# C8orf76 (Uncharacterized protein C8orf76) in Homo sapiens [Q96K31]

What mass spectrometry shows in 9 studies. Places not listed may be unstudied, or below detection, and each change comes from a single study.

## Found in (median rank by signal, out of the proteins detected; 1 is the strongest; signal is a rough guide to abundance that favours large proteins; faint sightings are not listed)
* urothelial cells; rank 4300 of 7500 (1 study)
* urothelial cells (Homo sapiens with BK polyomavirus); rank 4300 of 7500 (1 study)
* GSC456 glioblastoma stem cells; rank 4600 of 7000 (1 study)
* renal proximal tubular epithelial cells; rank 5000 of 7500 (1 study)
* renal proximal tubular epithelial cells (Homo sapiens with BK polyomavirus); rank 5000 of 7500 (1 study)
* HEK293 cells; rank 6400 of 11000 (1 study)

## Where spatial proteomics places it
* cytosol; NCI-H727 cells
* cytosol, including cytoskeleton; NCI-H322 cells

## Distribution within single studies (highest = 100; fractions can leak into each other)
* SK-BR-3 cells 100, LCC2 cells 48, HCC1954 cells 44, MCF7 cells 43, down to HCC1187 cells 25
* HCC1419 cells 100, CAL-51 cells 78, SUM149PT cells 75, BT-20 cells 68, down to HCC1143 cells 57

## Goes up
* 8 uM Bortezomib (4 h) vs untreated, senescent cells, in human IMR90 lung fibroblasts: 1.9-fold (n=4)

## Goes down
* YRDC knockdown vs control knockdown, both in high threonine medium, in human GSC456 glioblastoma stem cells: 1.3-fold (n=4)
* day 10 vs day 0 of neuronal differentiation, in H9 human embryonic stem cells differentiating into induced neurons by NGN2 induction: 1.3-fold (n=2)
* day 7 of differentiation vs day 0 iPSCs, in human Ff-I01 iPSCs differentiated into hepatocyte-like cells in 2D culture: 2-fold (n=3)